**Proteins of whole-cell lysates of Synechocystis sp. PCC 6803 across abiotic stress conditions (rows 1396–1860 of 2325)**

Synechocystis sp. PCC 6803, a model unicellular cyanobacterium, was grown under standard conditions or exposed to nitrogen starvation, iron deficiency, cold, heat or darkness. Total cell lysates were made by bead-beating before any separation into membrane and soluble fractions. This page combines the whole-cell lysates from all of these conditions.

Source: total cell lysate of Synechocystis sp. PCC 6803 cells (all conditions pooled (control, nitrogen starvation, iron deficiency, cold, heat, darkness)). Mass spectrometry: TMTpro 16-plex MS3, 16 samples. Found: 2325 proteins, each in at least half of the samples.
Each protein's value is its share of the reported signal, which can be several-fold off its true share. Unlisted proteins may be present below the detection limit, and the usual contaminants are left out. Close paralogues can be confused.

* slr0904 competence protein ComM homolog	55 ppm
* rnc1 Ribonuclease 3 1	55 ppm
* sll1702 Ycf51-like protein	55 ppm
* sll1289 Sll1289 protein	55 ppm
* slr1998 Slr1998 protein	55 ppm
* slr1435 PmbA protein homolog	55 ppm
* slr0822 cation-transporting P-type ATPase PacL	55 ppm
* sll1897 Sll1897 protein	54 ppm
* slr1932 unknown protein	54 ppm
* slr0060 unknown protein	54 ppm
* sll0451 UPF0039 protein sll0451	54 ppm
* slr1686 Slr1686 protein	54 ppm
* sll1660 Sll1660 protein	54 ppm
* sll0656 unknown protein	54 ppm
* sll1388 Universal stress protein Sll1388	54 ppm
* nrdA Ribonucleoside-diphosphate reductase subunit alpha	54 ppm
* sll0175 Putative ORF1	54 ppm
* ssl0787 unknown protein	54 ppm
* slr0171 photosystem I assembly related protein Ycf37	54 ppm
* glbN Group 1 truncated hemoglobin GlbN	54 ppm
* sll0842 neopullulanase	53 ppm
* slr0586 Slr0586 protein	53 ppm
* slr1235 Slr1235 protein	53 ppm
* sll1272 unknown protein	53 ppm
* slr1629 Uncharacterized RNA pseudouridine synthase slr1629	53 ppm
* slr0401 periplasmic polyamine-binding protein of ABC transporter	53 ppm
* slr1037 two-component response regulator CheY subfamily	53 ppm
* slr1084 unknown protein	53 ppm
* ssl2296 Putative pterin-4-alpha-carbinolamine dehydratase	53 ppm
* slr1107 unknown protein	53 ppm
* slr0591 ribonucleoside-diphosphate reductase beta chain	52 ppm
* sll1020 probable glycosyltransferase	52 ppm
* sll1848 putative acyltransferas	52 ppm
* surE 5'-nucleotidase SurE	52 ppm
* slr2016 type 4 pilin-like protein, essential for motility	52 ppm
* slr0688 Slr0688 protein	52 ppm
* sll2009 processing protease	51 ppm
* slr0651 Slr0651 protein	51 ppm
* slr0229 Uncharacterized oxidoreductase slr0229	51 ppm
* slr1570 Slr1570 protein	50 ppm
* slr1681 unknown protein	50 ppm
* sll0141 Sll0141 protein	50 ppm
* sll1647 probable phosphinothricin N-acetyltransferase	50 ppm
* chlN Light-independent protochlorophyllide reductase subunit N	50 ppm
* slr1397 unknown protein	50 ppm
* nrdR Transcriptional repressor NrdR	50 ppm
* sll1396 unknown protein	50 ppm
* sll0237 unknown protein	50 ppm
* sll1571 Sll1571 protein	50 ppm
* slr1236 Slr1236 protein	49 ppm
* sll0415 Uncharacterized ABC transporter ATP-binding protein sll0415	49 ppm
* mnmA tRNA-specific 2-thiouridylase MnmA	49 ppm
* ssl0294 UPF0426 protein ssl0294	49 ppm
* slr1203 Slr1203 protein	49 ppm
* rnz Ribonuclease Z	49 ppm
* sll0872 unknown protein	49 ppm
* slr8016 plasmid partitioning protein, ParB	49 ppm
* sll0862 Sll0862 protein	48 ppm
* sll8001 Sll8001 protein	48 ppm
* sll1229 two-component hybrid sensor and regulator	48 ppm
* slr0197 competence protein	48 ppm
* slr0479 Slr0479 protein	48 ppm
* slr1368 precorrin decarbocylase	48 ppm
* slr1113 ATP-binding protein of ABC transporter	48 ppm
* sll0094 two-component sensor histidine kinase	48 ppm
* slr0304 Slr0304 protein	48 ppm
* sll1489 circadian phase modifier CpmA homolog	48 ppm
* sll1624 two-component response regulator	48 ppm
* ccmN Carboxysome assembly protein CcmN	48 ppm
* cph1 Phytochrome-like protein Cph1	48 ppm
* sll1276 ATP-binding protein of ABC transporter	48 ppm
* slr2048 periplasmic protein, function unknown	48 ppm
* prfB Peptide chain release factor 2	47 ppm
* sll1971 probable hexosyltransferase	47 ppm
* ssl0241 hypothetical protein	47 ppm
* coaE Dephospho-CoA kinase	47 ppm
* ccmL Carboxysome shell vertex protein CcmL	47 ppm
* slr1533 Slr1533 protein	47 ppm
* sll1349 phosphoglycolate phosphatase	47 ppm
* slr1991 adenylate cyclase	47 ppm
* sll0867 Sll0867 protein	47 ppm
* sll0995 Sll0995 protein	47 ppm
* sll1076 cation-transporting ATPase PacL	47 ppm
* sll0595 unknown protein	47 ppm
* tmk Thymidylate kinase	46 ppm
* slr2074 similar to mannose-1-phosphate guanylyltransferase	46 ppm
* slr1467 precorrin isomerase	46 ppm
* sll1109 Sll1109 protein	46 ppm
* slr1070 unknown protein	46 ppm
* sll0985 unknown protein	46 ppm
* sll1228 two-component hybrid sensor and regulator	46 ppm
* ssr2061 Probable glutaredoxin ssr2061	46 ppm
* slr1468 Tymocyte protein cThy28kD	46 ppm
* sll1584 ferredoxin like protein	46 ppm
* sll1270 periplasmic substrate-binding and integral membrane protein of the ABC-type Bgt permease for basic amino acids and glutamine BgtB	46 ppm
* sll0744 Sll0744 protein	46 ppm
* sll1039 Sll1039 protein	46 ppm
* slr0007 probable sugar-phosphate nucleotidyltransferase	45 ppm
* slr0312 two-component response regulator NarL subfamily	45 ppm
* proB Glutamate 5-kinase	45 ppm
* slr0912 unknown protein	45 ppm
* slr1562 Probable glutaredoxin slr1562	45 ppm
* sll1072 Sll1072 protein	45 ppm
* sll0188 unknown protein	45 ppm
* slr0114 putative PP2C-type protein phosphatase	45 ppm
* slr1888 4-hydroxybutyrate coenzyme A transferase.	45 ppm
* slr0251 ATP-binding protein of ABC transporter	45 ppm
* sll0644 probable esterase	45 ppm
* slr1428 Slr1428 protein	45 ppm
* purU Formyltetrahydrofolate deformylase	44 ppm
* pyrC Dihydroorotase	44 ppm
* sll0044 unknown protein	44 ppm
* sll0361 Sll0361 protein	44 ppm
* slr0058 Slr0058 protein	44 ppm
* miaB tRNA-2-methylthio-N(6)-dimethylallyladenosine synthase	44 ppm
* slr1809 unknown protein	44 ppm
* slr1305 two-component response regulator	44 ppm
* sll0295 Sll0295 protein	44 ppm
* rpmG Large ribosomal subunit protein bL33	44 ppm
* icfG Protein IcfG	44 ppm
* sll1084 Sll1084 protein	44 ppm
* ribF Bifunctional riboflavin kinase/FMN adenylyltransferase	44 ppm
* sll5059 two-component response regulator	44 ppm
* slr0948 Slr0948 protein	44 ppm
* slr1871 transcriptional regulator	44 ppm
* ssr1114 Ssr1114 protein	43 ppm
* slr1717 Uncharacterized protein slr1717	43 ppm
* sll7044 plasmid partition protein ParA homolog	43 ppm
* ssl0832 Ssl0832 protein	43 ppm
* trmB tRNA (guanine-N(7)-)-methyltransferase	43 ppm
* slr1421 unknown protein	43 ppm
* recG ATP-dependent DNA helicase RecG	43 ppm
* slr0443 Slr0443 protein	43 ppm
* sll1263 Uncharacterized transporter sll1263	43 ppm
* sll0394 unknown protein	43 ppm
* slr1927 Slr1927 protein	43 ppm
* sll0703 unknown protein	42 ppm
* nhaS2 Na(+)/H(+) antiporter NhaS2	42 ppm
* sll0243 unknown protein	42 ppm
* sll1359 unknown protein	42 ppm
* slr2125 Slr2125 protein	42 ppm
* murB UDP-N-acetylenolpyruvoylglucosamine reductase	42 ppm
* slr2011 Slr2011 protein	42 ppm
* slr1767 Slr1767 protein	42 ppm
* sll0482 unknown protein	42 ppm
* slr0740 Slr0740 protein	42 ppm
* slr1315 Slr1315 protein	41 ppm
* sll0742 Sll0742 protein	41 ppm
* isiB Flavodoxin	41 ppm
* slr1828 ferredoxin, petF-like protein	41 ppm
* slr1259 Slr1259 protein	41 ppm
* sll1532 Sll1532 protein	41 ppm
* slr2119 unknown protein	41 ppm
* sll0772 Uncharacterized protein sll0772	41 ppm
* coaBC Coenzyme A biosynthesis bifunctional protein CoaBC	41 ppm
* sll1367 Sll1367 protein	40 ppm
* slr0309 Uncharacterized methyltransferase slr0309	40 ppm
* sll1939 unknown protein	40 ppm
* ssr0692 Ssr0692 protein	40 ppm
* slr1576 unknown protein	40 ppm
* queC 7-cyano-7-deazaguanine synthase	40 ppm
* slr0320 Slr0320 protein	40 ppm
* sll1182 cytochrome b6-f complex alternative iron-sulfur subunit (Rieske iron sulfur protein)	40 ppm
* slr1901 ATP-binding protein of ABC transporter	40 ppm
* slr0914 unknown protein	40 ppm
* slr0646 probable D-alanyl-D-alanine carboxypeptidase	39 ppm
* sll0626 putative neutral invertase	39 ppm
* sll1636 ferripyochelin binding protein	39 ppm
* slr1041 two-component response regulator PatA subfamily	39 ppm
* slr1931 type 4 pilin-like protein	39 ppm
* slr1095 Slr1095 protein	39 ppm
* sll0804 Sll0804 protein	39 ppm
* slr1762 Slr1762 protein	38 ppm
* slr1503 Slr1503 protein	38 ppm
* slr1821 Putative zinc metalloprotease slr1821	38 ppm
* sll0575 probable lipopolysaccharide ABC transporter ATP binding subunit	38 ppm
* slr0829 unknown protein	38 ppm
* slr1694 expression activator appA homolog	38 ppm
* slr0885 Slr0885 protein	38 ppm
* slr1053 unknown protein	38 ppm
* cobQ Cobyric acid synthase	38 ppm
* sll0513 Sll0513 protein	38 ppm
* slr0698 Slr0698 protein	38 ppm
* slr1266 Slr1266 protein	38 ppm
* sll0400 Uncharacterized protein sll0400	38 ppm
* cbiX Sirohydrochlorin cobaltochelatase	38 ppm
* sll1071 Sll1071 protein	37 ppm
* mscL Large-conductance mechanosensitive channel	37 ppm
* slr1856 phosphoprotein substrate of icfG gene cluster	37 ppm
* sll0938 aspartate transaminase	37 ppm
* ssl0105 hypothetical protein	37 ppm
* sll0721 unknown protein	37 ppm
* cmpR HTH-type transcriptional activator CmpR	37 ppm
* sll1002 hypothetical protein YCF22	37 ppm
* cph2 Phytochrome-like protein cph2	37 ppm
* slr2099 two-component hybrid sensor and regulator	37 ppm
* slr1396 unknown protein	37 ppm
* slr0565 Slr0565 protein	37 ppm
* slr0091 aldehyde dehydrogenase	36 ppm
* slr1183 Slr1183 protein	36 ppm
* slr1243 unknown protein	36 ppm
* sll1457 probable glycosyltransferase	36 ppm
* gloA Probable lactoylglutathione lyase	36 ppm
* slr0317 Slr0317 protein	36 ppm
* hhoB Putative serine protease HhoB	36 ppm
* slr1721 Slr1721 protein	36 ppm
* slr1395 Slr1395 protein	36 ppm
* cpcF Phycocyanin alpha phycocyanobilin lyase CpcF	36 ppm
* sll5042 probable sulfotransferase	36 ppm
* sll0625 unknown protein	36 ppm
* slr0556 Pyridoxal phosphate homeostasis protein	36 ppm
* crtB 15-cis-phytoene synthase	36 ppm
* slr0325 Slr0325 protein	35 ppm
* slr7080 unknown protein	35 ppm
* slr0654 unknown protein	35 ppm
* ssl0410 unknown protein	35 ppm
* slr6050 site-specific DNA-methyltransferase (adenine-specific)	35 ppm
* sll1399 Sll1399 protein	35 ppm
* lipA1 Lipoyl synthase 1	35 ppm
* sll0614 unknown protein	35 ppm
* sll1293 unknown protein	35 ppm
* trmD tRNA (guanine-N(1)-)-methyltransferase	35 ppm
* sll1831 glycolate oxidase subunit, (Fe-S)protein	35 ppm
* slr1201 urea transport system permease protein	34 ppm
* slr1210 unknown protein	34 ppm
* lipB Octanoyltransferase	34 ppm
* sll1666 DnaJ-like protein	34 ppm
* slr1206 Slr1206 protein	34 ppm
* sll1689 group2 RNA polymerase sigma factor SigE	34 ppm
* sll1542 Sll1542 protein	34 ppm
* sll1524 Sll1524 protein	34 ppm
* nadA Quinolinate synthase	34 ppm
* slr1188 hypothetical protein	34 ppm
* sll0016 probable membrane-bound lytic transglycosylase A	34 ppm
* slr2122 Slr2122 protein	34 ppm
* sll1623 ABC transporter ATP-binding protein	34 ppm
* sll8002 Sll8002 protein	34 ppm
* sll1459 Putative 5'-nucleotidase alr3139	33 ppm
* dnaE-N DNA polymerase III subunit alpha	33 ppm
* ssl3044 probable ferredoxin	33 ppm
* sll1766 Uncharacterized protein sll1766	33 ppm
* slr2030 Slr2030 protein	33 ppm
* slr0397 Slr0397 protein	33 ppm
* sll0471 Sll0471 protein	33 ppm
* sll5060 two-component hybrid sensor & regulator	33 ppm
* sll1280 Sll1280 protein	33 ppm
* dnaJ2 Chaperone protein DnaJ 2	33 ppm
* slr1572 Slr1572 protein	33 ppm
* folP Dihydropteroate synthase	33 ppm
* slr0351 Slr0351 protein	32 ppm
* slr1939 unknown protein	32 ppm
* slr1047 hypothetical protein	32 ppm
* sll0142 probable cation efflux system protein	32 ppm
* sll1173 Sll1173 protein	32 ppm
* sll1386 Sll1386 protein	32 ppm
* sll1512 Uncharacterized HTH-type transcriptional regulator sll1512	32 ppm
* sll1265 unknown protein	32 ppm
* slr1950 copper-transporting P-type ATPase CtaA	32 ppm
* sll0281 unknown protein	32 ppm
* ureD Urease accessory protein UreD	32 ppm
* arsI2/arsI1 Arsenate reductase ArsI2	32 ppm
* sll0827 Sll0827 protein	32 ppm
* slr1162 unknown protein	32 ppm
* ctpA Carboxyl-terminal-processing protease	32 ppm
* fni Isopentenyl-diphosphate delta-isomerase	31 ppm
* coaD Phosphopantetheine adenylyltransferase	31 ppm
* slr2041 probable two-component response regulator	31 ppm
* slr0245 Uncharacterized protein slr0245	31 ppm
* slr0467 conserved component of ABC transporter for natural amino acids	31 ppm
* murG UDP-N-acetylglucosamine--N-acetylmuramyl-(pentapeptide) pyrophosphoryl-undecaprenol N-acetylglucosamine transferase	31 ppm
* sll1400 Sll1400 protein	31 ppm
* queE 7-carboxy-7-deazaguanine synthase	31 ppm
* slr0941 Slr0941 protein	31 ppm
* sll1550 probable porin	31 ppm
* slr1577 Slr1577 protein	31 ppm
* slr1699 Slr1699 protein	31 ppm
* sll1730 unknown protein	31 ppm
* sll0931 Sll0931 protein	31 ppm
* smf Protein Smf	31 ppm
* sll1946 Sll1946 protein	31 ppm
* sll0450 cytochrome b subunit of nitric oxide reductase	30 ppm
* slr1492 iron(III) dicitrate transport system substrate-binding protein	30 ppm
* slr0748 Slr0748 protein	30 ppm
* slr1339 Slr1339 protein	30 ppm
* tgt Queuine tRNA-ribosyltransferase	30 ppm
* sll1129 2-hydroxy-6-oxohepta-2,4-dienoate hydrolase	30 ppm
* secF Protein translocase subunit SecF	30 ppm
* sll1350 Sll1350 protein	30 ppm
* slr1575 probable potassium efflux system	30 ppm
* sll1254 UPF0053 protein sll1254	30 ppm
* slr1362 Slr1362 protein	30 ppm
* slr1628 Slr1628 protein	30 ppm
* sll1161 probable adenylate cyclase	29 ppm
* slr0184 unknown protein	29 ppm
* slr6096 type I restriction-modification system, M subunit (fragment)	29 ppm
* slr0656 Slr0656 protein	29 ppm
* slr0771 Slr0771 protein	29 ppm
* sll1959 probable inositol monophosphatase	29 ppm
* nhaS5 Na(+)/H(+) antiporter NhaS5	29 ppm
* cimA (R)-citramalate synthase	29 ppm
* slr0262 unknown protein	29 ppm
* slr1811 Slr1811 protein	29 ppm
* sll1871 two-component system sensory histidine kinase	29 ppm
* ubiX Flavin prenyltransferase UbiX	29 ppm
* slr7094 Slr7094 protein	29 ppm
* slr1230 Universal stress protein Slr1230	29 ppm
* slr0883 hypothetical protein	29 ppm
* prmC Release factor glutamine methyltransferase	29 ppm
* slr1916 probable esterase	29 ppm
* bioF Putative 8-amino-7-oxononanoate synthase	29 ppm
* slr1515 putative membrane protein required for bicarbonate uptake	29 ppm
* slr0852 Slr0852 protein	29 ppm
* sll0505 hypothetical protein	29 ppm
* ssl1918 Ssl1918 protein	29 ppm
* sll1870 ATP-binding protein of ABC transporter	28 ppm
* slr1673 Uncharacterized tRNA/rRNA methyltransferase slr1673	28 ppm
* arsC Glutaredoxin arsenate reductase	28 ppm
* slr1982 two-component response regulator CheY subfamily	28 ppm
* slr1865 unknown protein	28 ppm
* sll1045 mutator MutT protein	28 ppm
* sll1708 two-component response regulator NarL subfamily	28 ppm
* slr7014 unknown protein	28 ppm
* rsgA Small ribosomal subunit biogenesis GTPase RsgA	28 ppm
* slr0300 Slr0300 protein	28 ppm
* cyp120 Putative cytochrome P450 120	28 ppm
* slr0482 unknown protein	28 ppm
* sll0154 Putative gluconeogenesis factor	28 ppm
* slr2017 type 4 pilin-like protein, essential for motility	28 ppm
* mutS2 Endonuclease MutS2	28 ppm
* slr1653 N-acyl-L-amino acid amidohydrolase	28 ppm
* murQ N-acetylmuramic acid 6-phosphate etherase	28 ppm
* sll8007 unknown protein	28 ppm
* sll0418 2-methyl-6-phytyl-1,4-hydroquinone methyltransferase	27 ppm
* slr1918 Slr1918 protein	27 ppm
* slr1739 photosystem II 13 kDa protein homolog	27 ppm
* slr0545 Auxin-induced protein	27 ppm
* sll1241 unknown protein	27 ppm
* ssl0467 unknown protein	27 ppm
* sll1704 probable short chain dehydrogenase	27 ppm
* slr1101 Universal stress protein Slr1101	27 ppm
* slr8015 plasmid partitioning protein, ParA family	27 ppm
* slr1819 Uncharacterized protein slr1819	26 ppm
* sll1360 DNA polymerase III subunit gamma/tau	26 ppm
* slr1971 Slr1971 protein	26 ppm
* aroK Shikimate kinase	26 ppm
* slr0596 Creatinine amidohydrolase	26 ppm
* ssr3341 Ssr3341 protein	26 ppm
* slr1657 PleD gene product	26 ppm
* slr1219 urease accessory protein E	26 ppm
* ssl2065 unknown protein	26 ppm
* slr1505 unknown protein	26 ppm
* sll1274 Sll1274 protein	26 ppm
* sll0981 unknown protein	26 ppm
* sll1387 serine/threonine protein phosphatase PppA	26 ppm
* slr0377 unknown protein	26 ppm
* slr1117 Slr1117 protein	26 ppm
* slr1324 two-component hybrid sensor and regulator	26 ppm
* slr0239 precorrin-4 C11-methyltransferase	26 ppm
* slr7068 Slr7068 protein	26 ppm
* slr1764 Uncharacterized protein slr1764	26 ppm
* slr0257 periplasmic carboxyl-terminal protease	25 ppm
* sll1866 L-threonylcarbamoyladenylate synthase	25 ppm
* sll1062 unknown protein	25 ppm
* slr1529 nitrogen assimilation regulatory protein	25 ppm
* ccmK3 Carboxysome shell protein CcmK3	25 ppm
* slr5088 probable short-chain dehydrogenase	25 ppm
* sll0914 unknown protein	25 ppm
* slr1789 unknown protein	25 ppm
* slr0594 Slr0594 protein	25 ppm
* sll0710 unknown protein	25 ppm
* slr1178 Slr1178 protein	25 ppm
* sll1377 Beta-monoglucosyldiacylglycerol synthase	25 ppm
* ssl6092 unknown protein	25 ppm
* slr2081 prephenate dehydrogenase	25 ppm
* sll0829 Uncharacterized methyltransferase sll0829	25 ppm
* slr0937 unknown protein	25 ppm
* sll1937 ferric uptake regulation protein	25 ppm
* slr2019 ATP-binding protein of ABC transporter	25 ppm
* sll1643 5-formyltetrahydrofolate cyclo-ligase	25 ppm
* ssl1911 glutamine synthetase inactivating factor IF7	25 ppm
* sll8012 unknown protein	25 ppm
* slr2077 probable ABC transporter, periplasmic binding protein	25 ppm
* slr0677 Putative biopolymer transport protein ExbB-like 2	24 ppm
* slr0664 Slr0664 protein	24 ppm
* sll7028 Sll7028 protein	24 ppm
* slr1911 Slr1911 protein	24 ppm
* slr0454 RND multidrug efflux transporter	24 ppm
* sll1656 Sll1656 protein	24 ppm
* slr6001 two-component hybrid sensor and regulator	24 ppm
* slr0890 unknown protein	24 ppm
* sll1905 two-component hybrid sensor and regulator	24 ppm
* sll1159 probable bacterioferritin comigratory protein	24 ppm
* sll0350 Sll0350 protein	24 ppm
* sll0661 hypothetical protein YCF35	24 ppm
* sll0488 Sll0488 protein	24 ppm
* spkD Serine/threonine-protein kinase D	24 ppm
* slr1043 similar to chemotaxis protein CheW	23 ppm
* slr0678 Putative biopolymer transport protein ExbD	23 ppm
* csd Probable cysteine desulfurase	23 ppm
* slr1384 Slr1384 protein	23 ppm
* sll1900 acetyltransferase	23 ppm
* nth Endonuclease III	23 ppm
* slr0913 unknown protein	23 ppm
* slr2071 unknown protein	23 ppm
* slr1788 unknown protein	23 ppm
* sll7034 Sll7034 protein	23 ppm
* sll0498 Sll0498 protein	23 ppm
* ftrV Ferredoxin-thioredoxin reductase, variable chain	23 ppm
* slr1211 cobalt-chelatase subunit CobN	23 ppm
* slr0801 Slr0801 protein	23 ppm
* slr0329 glucokinase	23 ppm
* mrnC Mini-ribonuclease 3	23 ppm
* sll0321 unknown protein	23 ppm
* slr1565 Uncharacterized protein slr1565	23 ppm
* cmpB Bicarbonate transport system permease protein CmpB	23 ppm
* sll0994 Sll0994 protein	23 ppm
* slr1677 Slr1677 protein	22 ppm
* sll1025 Sll1025 protein	22 ppm
* slr1498 putative hydrogenase expression/formation protein HypD	22 ppm
* slr0407 Slr0407 protein	22 ppm
* sll2015 Sll2015 protein	22 ppm
* sll0280 unknown protein	22 ppm
* sll0413 Sll0413 protein	22 ppm
* sll1664 probable glycosyl transferase	22 ppm
* cpcE Phycocyanobilin lyase subunit alpha	22 ppm
* sll0268 Sll0268 protein	22 ppm
* sll1135 unknown protein	22 ppm
* psb34 Photosystem II assembly protein Psb34	22 ppm
* slr0302 unknown protein	22 ppm
* sll0405 unknown protein	22 ppm
* ssl0385 hypothetical protein	22 ppm
* slr0306 unknown protein	22 ppm
* sll0615 GDT1-like protein sll0615	22 ppm
* ssr2857 mercuric transport protein periplasmic component precursor	22 ppm
* queF NADPH-dependent 7-cyano-7-deazaguanine reductase	22 ppm
* slr1771 unknown protein	22 ppm
* slr0950 hemolysin-like protein	21 ppm
* sll0034 putative carboxypeptidase	21 ppm
* narB Nitrate reductase	21 ppm
* slr1875 Uncharacterized protein slr1875	21 ppm
* slr1048 hypothetical protein	21 ppm
* sll1291 two-component response regulator PatA subfamily	21 ppm
* sll0913 Sll0913 protein	21 ppm
* sll1017 Putative ammonium transporter sll1017	21 ppm
* slr1507 Slr1507 protein	21 ppm
* slr1195 Slr1195 protein	21 ppm
* slr0287 Slr0287 protein	21 ppm
* slr9102 unknown protein	21 ppm
* truA tRNA pseudouridine synthase A	21 ppm
* sll1570 unknown protein	21 ppm
* dnaB Replicative DNA helicase DnaB	21 ppm
* sll1439 unknown protein	21 ppm
* sll0911 unknown protein	21 ppm
* slr0120 probable tRNA/rRNA methyltransferase	21 ppm
* sll0909 unknown protein	21 ppm
* slr0616 unknown protein	21 ppm
* slr1959 unknown protein	21 ppm
* uppS Isoprenyl transferase	20 ppm
* slr1261 Uncharacterized protein slr1261	20 ppm
* slr1803 adenine-specific DNA methylase	20 ppm
* slr1343 Slr1343 protein	20 ppm
* sll1752 Sll1752 protein	20 ppm
* era GTPase Era	20 ppm
* slr0104 Uncharacterized protein slr0104	20 ppm
* slr1032 unknown protein	20 ppm